== Proteus mirabilis rpsN – Small ribosomal subunit protein uS14 ==

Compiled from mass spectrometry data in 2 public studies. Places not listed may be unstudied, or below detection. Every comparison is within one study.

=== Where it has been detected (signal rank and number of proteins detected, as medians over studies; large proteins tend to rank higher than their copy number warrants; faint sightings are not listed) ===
  cultured cells; #190 of 1700 (1 study)
  biofilm (Proteus mirabilis with Enterococcus faecalis); #1800 of 5000 (1 study)
  biofilm (Proteus mirabilis with Escherichia coli); #2300 of 5300 (1 study)
  biofilm (Proteus mirabilis with Escherichia coli with Enterococcus faecalis); #2400 of 5700 (1 study)